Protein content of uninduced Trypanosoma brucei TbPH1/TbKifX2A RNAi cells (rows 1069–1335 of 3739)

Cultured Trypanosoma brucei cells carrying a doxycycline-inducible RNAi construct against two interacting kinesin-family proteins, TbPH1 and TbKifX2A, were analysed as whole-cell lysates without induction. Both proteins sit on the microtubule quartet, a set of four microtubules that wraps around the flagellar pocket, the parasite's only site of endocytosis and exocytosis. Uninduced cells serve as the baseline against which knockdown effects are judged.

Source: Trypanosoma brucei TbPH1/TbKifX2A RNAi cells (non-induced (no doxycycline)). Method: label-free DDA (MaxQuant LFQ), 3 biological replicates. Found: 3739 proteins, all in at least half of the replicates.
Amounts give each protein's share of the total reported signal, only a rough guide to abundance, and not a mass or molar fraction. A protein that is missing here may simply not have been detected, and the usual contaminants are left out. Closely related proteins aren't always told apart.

Tb927.11.11210 (paraflagellar rod component, putative): 0.012%; Tb927.11.1600 (tatD related deoxyribonuclease, putative): 0.012%; Tb927.9.9000 (isopentenyl-diphosphate delta-isomerase (type II)): 0.012%; Tb927.7.5570 (cell cycle associated protein MOB1-A): 0.012%; Tb927.3.3030 (phosphatidylcholine transfer protein, putative): 0.012%; Tb927.9.2320 (methyltransferase domain containing protein, putative): 0.012%; Tb927.11.9290 (Flagellum attachment zone protein 20): 0.012%; Tb927.7.2160 (hypothetical protein, conserved): 0.012%; Tb927.6.4210 (aldehyde dehydrogenase, putative): 0.012%; Tb927.4.2360 (hypothetical protein, conserved): 0.012%; Tb927.11.15190 (Domain of unknown function (DUF4200), putative): 0.012%; Tb927.1.1770 (Dithiol glutaredoxin 2): 0.012%; Tb927.7.4550 (Mitochondrial ribosomal protein L7/L12): 0.012%; Tb927.7.1920 (paraflagellar rod component, putative): 0.012%; Tb927.8.1540 (hypothetical protein, conserved): 0.012%; Tb11.v5.0325 (retrotransposon hot spot (RHS) protein, putative): 0.012%; Tb927.10.3260 (Long-chain-fatty-acid--CoA ligase 5 (EC 6.2.1.3) (Long-chain acyl-CoA synthetase 5) (LACS 5), putative): 0.012%; Tb927.3.2490 (hypothetical protein, conserved): 0.012%; Tb927.11.16030 (proteasome regulatory non-ATP-ase subunit 7): 0.012%; Tb927.10.13740 (Flagellum attachment zone protein 35): 0.012%; Tb927.7.3120 (small nuclear ribonucleoprotein SmD1): 0.012%; Tb927.11.5140 (ubiquitin carboxyl-terminal hydrolase, putative): 0.012%; Tb927.10.4000 (methylglutaconyl-CoA hydratase, mitochondrial precursor, putative): 0.012%; Tb927.5.1930 (signal peptidase subunit, putative): 0.012%; Tb927.11.7707 (Tctex-1 family, putative): 0.012%; Tb927.10.2900 (importin beta-1 subunit, putative): 0.012%; Tb927.2.4550 (2-O-ribose RNA methyltransferase SPB1 homolog): 0.012%; Tb927.11.5400 (signal recognition particle 54 kDa): 0.012%; Tb927.10.11970 (glutamine aminotransferase (GlnAT)): 0.012%; Tb927.1.5000 (Uncharacterized protein): 0.012%.
Tb927.10.5020 (Eukaryotic translation initiation factor 4E type 5): 0.012%; Tb927.9.7520 (hypothetical protein, conserved): 0.012%; Tb927.3.3890 (hypothetical protein, conserved): 0.012%; Tb927.7.2750 (calcium/calmodulin-dependent protein kinase, putative): 0.012%; Tb927.10.7090 (Alternative oxidase, mitochondrial): 0.012%; Tb927.6.3630 (Sphingosine-1-phosphate lyase): 0.012%; Tb927.10.13320 (DNA-directed RNA polymerase II/III subunit, putative): 0.012%; Tb927.4.3890 (ATP-dependent RNA helicase, putative): 0.012%; Tb927.10.14930 (Zinc finger CCCH domain-containing protein 39): 0.012%; Tb927.3.3940 (RNA-binding protein, putative): 0.012%; Tb927.7.3420 (peptidyl-prolyl cis-trans isomerase, putative): 0.012%; PRMT7 (Protein arginine N-methyltransferase 7): 0.012%; Tb927.3.2090 (Xaa-Pro aminopeptidase, putative): 0.012%; Tb927.8.4010 (Flagellum adhesion protein 1): 0.012%; Tb927.6.3890 (replication factor C, subunit 2, putative): 0.012%; Tb927.8.3020 (hypothetical protein, conserved): 0.012%; Tb927.10.14150 (EnigmRBP1): 0.012%; Tb927.11.4480 (Flagellar radial spoke protein 4/6): 0.012%; Tb927.7.4500 (PX domain containing protein, putative): 0.012%; Tb927.10.4760 (Integral membrane protein DUF106, putative): 0.012%; Tb927.11.10540 (hypothetical protein, conserved): 0.012%; Tb927.8.2460 (hypothetical protein, conserved): 0.012%; Tb927.11.3770 (Dpy-30 motif containing protein, putative): 0.012%; Tb927.10.14010 (tubulin cofactor C domain-containing protein RP2): 0.011%; Tb927.9.8720 (fructose-1,6-bisphosphatase): 0.011%; Tb927.11.8260 (carbonic anhydrase-like protein): 0.011%; Tb927.7.5970 (protein associated with differentiation 5, putative): 0.011%; Tb927.11.6740 (pumilio/PUF RNA binding protein 10, putative): 0.011%; Tb927.3.5430 (hypothetical protein, conserved): 0.011%; Tb927.3.5090 (tryparedoxin 2, putative): 0.011%.
Tb927.7.7210 (Present in the outer mitochondrial membrane proteome 37): 0.011%; ZCH321 (RNA-binding protein ZCH321): 0.011%; Tb927.11.14160 (Alpha/beta hydrolase family, putative): 0.011%; Tb927.11.4190 (Metallopeptidase family M24, putative): 0.011%; Tb927.10.15380 (U3 snoRNA-associated protein UTP11, putative): 0.011%; Tb927.11.5060 (Mitoribosomal SSU assembly factor 1): 0.011%; Tb927.10.1990 (major vault protein, putative): 0.011%; Tb927.6.4740 (importin-alpha re-exporter protein, putative): 0.011%; Tb927.8.4640 (Component of motile flagella 19): 0.011%; Tb927.11.670 (epsinR): 0.011%; Tb927.7.4270 (hypothetical protein, conserved): 0.011%; Tb927.11.14960 (pumilio/PUF RNA binding protein 7, putative): 0.011%; Tb927.9.4310 (tricarboxylate carrier, putative): 0.011%; Tb927.6.4800 (hypothetical protein, conserved): 0.011%; Tb927.10.5520 (AmmeMemoRadiSam system protein B, putative): 0.011%; Tb927.7.3740 (SUMO-interacting motif-containing protein): 0.011%; Tb927.8.2820 (hypothetical protein, conserved): 0.011%; Tb927.11.11750 (membrane-bound acid phosphatase, putative): 0.011%; Tb927.11.7500 (Protein of unknown function (DUF423), putative): 0.011%; Tb927.9.5440 (actin, putative): 0.011%; Tb927.10.13280 (hypothetical protein, conserved): 0.011%; Tb927.11.8880 (tRNA threonylcarbamoyl adenosine modification protein, Sua5/YciO/YrdC/YwlC family, putative): 0.011%; Tb927.7.270 (ribosome production factor 2): 0.011%; Tb927.10.14740 (hypothetical protein, conserved): 0.011%; Tb927.3.5620 (Facilitates chromatin transcription complex subunit spt16): 0.011%; Tb927.9.10520 (hypothetical protein, conserved): 0.011%; Tb927.6.1530 (Glutamine amidotransferase class-I, putative): 0.011%; Tb927.10.4740 (nucleolar RNA-binding protein, putative): 0.011%; Tb927.10.14870 (hypothetical protein, conserved): 0.011%; Tb927.9.4190 (fatty acyl CoA syntetase 1): 0.011%.
Tb927.11.900 (isocitrate dehydrogenase, putative): 0.011%; Tb927.3.2440 (AGC essential kinase 1): 0.011%; Tb927.11.7150 (NGG1 interacting factor 3-like): 0.011%; Tb927.11.8090 (protein phosphatase 1, putative): 0.011%; Tb927.11.7470 (hypothetical protein, conserved): 0.011%; Tb927.10.15720 (proteasome regulatory non-ATP-ase subunit 9): 0.011%; Tb927.7.6260 (TPR repeat, putative): 0.011%; Tb927.7.4470 (hypothetical protein, conserved): 0.011%; Tb927.11.7600 (hypothetical protein, conserved): 0.011%; Tb927.3.5600 (hypothetical protein, conserved): 0.011%; Tb927.11.16150 (tubulin binding cofactor A, putative): 0.011%; Tb927.11.12880 (Present in the outer mitochondrial membrane proteome 17): 0.011%; Tb927.3.4920 (LETM1 and EF-hand domain-containing protein 1, putative): 0.011%; Tb927.3.2690 (AGC/RSK family serine/threonine kinase, putative): 0.011%; Tb927.6.2010 (acyl-CoA synthetase, putative): 0.011%; Tb927.8.3100 (coronin, putative): 0.011%; Tb927.11.16080 (Soluble NSF attachment protein, SNAP, putative): 0.011%; Tb927.6.2050 (Ribosome biogenesis regulatory protein RRS1): 0.011%; Tb927.8.1080 (centrin-2): 0.011%; Tb927.9.9940 (parkin coregulated gene protein): 0.011%; Tb927.9.10680 (RNA polymerase III RPC4, putative): 0.011%; Tb927.10.510 (Present in the outer mitochondrial membrane proteome 19): 0.011%; Tb927.11.630 (RNA polymerase I second largest subunit): 0.011%; Tb927.3.2420 (Microsomal signal peptidase 12 kDa subunit (SPC12), putative): 0.011%; Tb927.7.3370 (Intraflagellar transport protein 74, putative): 0.011%; Tb927.11.8870 (DEAD-box ATP-dependent RNA helicase, mitochondrial): 0.011%; Tb927.2.3080 (cytochrome b5-dependent oleate desaturase): 0.011%; Tb11.v5.0326 (retrotransposon hot spot (RHS) protein, putative): 0.011%; Tb927.2.2770 (hypothetical protein, conserved): 0.011%; Tb927.1.3170 (CHORD, putative): 0.011%.
Tb927.8.1420 (acyl-CoA dehydrogenase, mitochondrial precursor, putative): 0.011%; Tb927.9.1960 (nitrilase, putative): 0.011%; Tb927.9.7830 (tRNA import complex component, putative): 0.011%; Tb10.v4.0033 (pumillo RNA binding protein PUF1): 0.011%; Tb927.9.7670 (hypothetical protein, conserved): 0.011%; Tb927.8.2160 (p-glycoprotein): 0.01%; Tb927.2.5850 (small nuclear ribonucleoprotein SmD2): 0.01%; Tb927.11.2840 (magnesium-dependent phosphatase-1/HAD phosphatase, family IIIC, putative): 0.01%; Tb927.1.3070 (Uncharacterized protein): 0.01%; Tb927.9.8520 (hypothetical protein, conserved): 0.01%; ELO3 (Fatty acid elongase 3): 0.01%; Tb927.11.3130 (glycosomal transporter (GAT2)): 0.01%; Tb927.5.4330 (dihydrolipoamide branched chain transacylase, putative): 0.01%; Tb927.11.4880 (Calmodulin-binding, putative): 0.01%; Tb927.11.5300 (Kinesin-13 3, putative): 0.01%; Tb927.5.2850 (radial spoke protein RSP2, putative): 0.01%; Tb927.10.7110 (Myo-inositol 1-phosphate synthase): 0.01%; Tb927.4.1020 (serine-palmitoyl-CoA transferase, putative): 0.01%; Tb927.7.1120 (trypanothione/tryparedoxin dependent peroxidase 1, cytosolic): 0.01%; Tb927.7.3360 (farnesyl pyrophosphate synthase): 0.01%; Tb927.10.6190 (aldehyde dehydrogenase, putative): 0.01%; Tb927.10.2640 (intraflagellar transport protein 81): 0.01%; Tb927.3.2470 (Pumilio homology domain family member 8): 0.01%; Tb927.6.2850 (ESAG8-associated protein, putative): 0.01%; Tb927.5.3220 (signal peptidase type I, putative): 0.01%; Tb927.11.1670 (cysteine desulfurase): 0.01%; Tb927.2.5980 (chaperone protein ClpB1, putative): 0.01%; Tb927.9.15470 (kinesin, putative): 0.01%; Tb927.11.14870 (NAD+ synthase, putative): 0.01%; Tb927.9.12610 (glycerol kinase, glycosomal): 0.01%.
Tb927.4.1850 (hypothetical protein, conserved): 0.01%; Tb927.10.13180 (Nrap protein, putative): 0.01%; Tb927.4.2060 (Flagellum attachment zone protein 8): 0.01%; Tb927.1.3110 (soluble N-ethylmaleimide sensitive factor (NSF) attachment protein, putative): 0.01%; Tb927.9.7080 (hypothetical protein, conserved): 0.01%; Tb927.6.1770 (kinesin, putative): 0.01%; Tb927.11.4810 (hypothetical protein, conserved): 0.01%; Tb927.8.4220 (hypothetical protein, conserved): 0.01%; Tb927.9.3590 (monothiol glutaredoxin, putative): 0.01%; Tb927.7.1630 (Uncharacterized protein): 0.01%; Tb927.10.11990 (60S ribosome subunit biogenesis protein NIP7, putative): 0.0099%; Tb927.11.10140 (hypothetical protein, conserved): 0.0099%; Tb927.1.1580 (electron transport protein SCO1/2, putative): 0.0099%; Tb927.11.8770 (ATP-dependent RNA helicase FAL1, putative): 0.0099%; Tb927.6.5080 (Protein of unknown function (DUF3808), putative): 0.0099%; Tb927.11.2930 (membrane-associated protein, putative): 0.0099%; Tb927.8.4740 (amino acid transporter, putative): 0.0099%; Tb927.11.5230 (hypothetical protein, conserved): 0.0099%; Tb927.8.610 (hypothetical protein, conserved): 0.0098%; Tb927.11.2520 (UDP-n-acetylglucosamine pyrophosphorylase): 0.0098%; Tb927.8.1980 (Beta propeller protein 1): 0.0098%; Tb927.2.3180 (kinetoplast polyadenylation/uridylation factor 1): 0.0098%; Tb927.4.450 (coatomer alpha subunit, putative): 0.0098%; Tb927.7.2200 (mitochondrial import inner membrane translocase subunit tim9): 0.0098%; Tb927.7.4080 (DNA excision repair protein ERCC 6): 0.0098%; Tb927.8.1270 (Nucleolar protein 54): 0.0098%; Tb927.6.4970 (serine/arginine-rich protein specific kinase SRPK, putative): 0.0098%; Tb927.7.1910 (pyridoxal phosphate containing glycine decarboxylase, putative): 0.0098%; Tb927.7.1860 (hypothetical protein, conserved): 0.0098%; Tb927.11.10340 (Serine/threonine-protein phosphatase PGAM5, mitochondrial, putative): 0.0098%.
Tb927.11.4610 (protein kinase A regulatory subunit): 0.0098%; Tb927.8.8200 (Flagellar-associated protein 59, putative): 0.0098%; Tb927.1.3390 (Eukaryotic protein of unknown function (DUF866), putative): 0.0097%; Tb927.8.3770 (Mitogen-activated protein kinase 10, putative): 0.0097%; Tb927.10.13790 (hypothetical protein, conserved): 0.0097%; Tb927.2.240 (retrotransposon hot spot protein 5 (RHS5), putative): 0.0097%; Tb927.10.13730 (60S ribosomal protein L7, putative): 0.0097%; Tb927.9.6560 (NAK family pseudokinase, putative): 0.0096%; Tb927.5.2720 (zinc finger protein ZPR1): 0.0096%; Tb927.2.340 (retrotransposon hot spot protein 4 (RHS4), putative): 0.0096%; Tb927.9.12900 (RNA polymerase-associated protein LEO1, putative): 0.0096%; Tb927.10.11220 (procyclic form surface phosphoprotein): 0.0096%; Tb09.v4.0013 (retrotransposon hot spot (RHS) protein, putative): 0.0096%; Tb927.9.2010 (kynureninase, putative): 0.0096%; Tb927.11.4320 (Uncharacterized ACR, COG1678, putative): 0.0096%; Tb927.2.1860 (RNA editing mediator complex protein 2): 0.0096%; Tb927.4.4650 (diphthine synthase, putative): 0.0095%; Tb927.10.14030 (hypothetical protein, conserved): 0.0095%; Tb927.8.2600 (WD domain, G-beta repeat/BING4CT (NUC141) domain containing protein, putative): 0.0095%; Tb927.3.800 (Vacuolar iron transporter 1, putative): 0.0095%; Tb927.10.450 (Component of motile flagella 62): 0.0095%; Tb927.11.4200 (mannose-specific lectin, putative): 0.0095%; Tb927.11.4290 (40S ribosomal protein S12): 0.0095%; Tb927.10.12930 (hypothetical protein, conserved): 0.0095%; Tb927.11.15750 (AMP deaminase, putative): 0.0095%; Tb927.11.9050 (p21-C-terminal region-binding protein, putative): 0.0095%; Tb927.10.12370 (gamma-glutamylcysteine synthetase): 0.0095%; Tb927.10.5140 (Mitogen-activated protein kinase 6): 0.0095%; Tb927.10.14390 (FACT complex subunit POB3): 0.0095%; Tb927.3.1080 (Present in the outer mitochondrial membrane proteome 23): 0.0095%.
Tb927.11.5510 (dynein light chain p28, axonemal, putative): 0.0094%; Tb927.8.1360 (Dynein heavy chain, N-terminal region 2, putative): 0.0094%; Tb927.11.9670 (aminomethyltransferase, mitochondrial, putative): 0.0094%; Tb927.3.5010 (hypothetical protein, conserved): 0.0094%; Tb927.5.3560 (vesicle-associated membrane protein, putative): 0.0094%; Tb927.3.2150 (protein phosphatase 2C, putative): 0.0094%; Tb927.4.4730 (amino acid transporter, putative): 0.0094%; Tb927.8.5510 (apurinic/apyrimidinic endonuclease, putative): 0.0094%; Tb927.10.4900 (TPR-repeat-containing chaperone protein DNAJ, putative): 0.0094%; Tb927.2.2230 (hypothetical protein, conserved): 0.0094%; Tb927.11.4280 (hypothetical protein, conserved): 0.0093%; Tb927.9.15000 (proteasome complex subunit Rpn13 ubiquitin receptor, putative): 0.0093%; Tb927.8.4950 (Kinesin Localized to the Ingressing Furrow): 0.0093%; Tb927.11.10960 (2OG-Fe(II) oxygenase superfamily, putative): 0.0093%; Tb927.4.3790 (ubiquitin carboxyl-terminal hydrolase, putative): 0.0093%; Tb927.10.2700 (predicted WD40 repeat protein): 0.0093%; Tb927.2.5760 (Flagellar Member 8): 0.0093%; Tb927.10.11520 (mitochondrial import inner membrane translocase subunit tim13): 0.0093%; Tb927.9.12340 (hypothetical protein, conserved): 0.0093%; Tb927.10.4330 (2-oxoisovalerate dehydrogenase beta subunit, mitochondrial precursor, putative): 0.0093%; Tb927.1.1670 (ARM-like helical domain-containing protein): 0.0093%; Tb927.10.6970 (serine peptidase, Clan SC, Family S9B): 0.0093%; Tb927.3.1710 (mitochondrial ribosomal protein l24): 0.0092%; Tb927.2.5280 (Enriched in surface-labeled proteome protein 1): 0.0092%; Tb927.10.13830 (Presequence translocase-associated motor 27): 0.0092%; Tb927.9.14200 (methyltransferase domain containing protein, putative): 0.0092%; Tb927.9.2900 (U3 small nucleolar RNA-associated protein 10, putative): 0.0092%; Tb927.11.1620 (hypothetical protein, conserved): 0.0092%; Tb927.8.1210 (hypothetical protein, conserved): 0.0092%; Tb927.7.3810 (Cold-shock DNA-binding domain containing protein, putative): 0.0092%.
Tb927.10.8170 (Nucleoporin NUP144): 0.0092%; Tb927.9.11840 (pre-rRNA-processing protein PNO1, putative): 0.0092%; Tb927.4.4490 (multidrug resistance protein E): 0.0091%; Tb927.11.6600 (conserved protein, unknown function): 0.0091%; Tb927.2.5800 (sedoheptulose-1,7-bisphosphatase): 0.0091%; Tb927.10.13650 (ADP-ribosylation factor-like protein 2-binding protein, putative): 0.0091%; Tb927.11.11480 (Trichohyalin, putative): 0.0091%; Tb927.3.1820 (mitochondrial RNA binding complex 1 subunit): 0.0091%; Tb927.1.2210 (nucleosome assembly protein (NAP), putative): 0.0091%; Tb927.3.5490 (Putative intraflagellar transport protein B2): 0.0091%; Tb11.02.5420b (NADPH-cytochrome p450 reductase, putative): 0.0091%; Tb927.9.13520 (Importin 1): 0.0091%; Tb927.6.2840 (Serine/threonine-protein kinase RIO2, putative): 0.0091%; Tb927.5.1140 (choline/ethanolamine kinase): 0.0091%; Tb927.3.2890 (radial spoke protein RSP10, putative): 0.0091%; Tb927.9.12360 (RNA-binding protein, putative): 0.0091%; Tb927.8.7950 (Flagellar Member 4): 0.009%; Tb11.v5.0589 (Clusterin-associated protein-1, putative): 0.009%; Tb927.4.1840 (Carboxypeptidase-like protein): 0.009%; Tb927.9.8260 (rhomboid-like protein): 0.009%; Tb927.3.3630 (Elongation factor Ts, mitochondrial, putative): 0.009%; Tb927.5.2590 (Macro domain containing protein, putative): 0.009%; Tb927.8.8180 (RNA editing mediator complex protein 4): 0.009%; Tb927.3.1810 (hypothetical protein, conserved): 0.0089%; Tb927.8.2050 (GDP-mannose pyrophosphorylase): 0.0089%; Tb927.10.12430 (Noc2p family, putative): 0.0089%; Tb927.11.8060 (SNARE associated Golgi protein, putative): 0.0089%.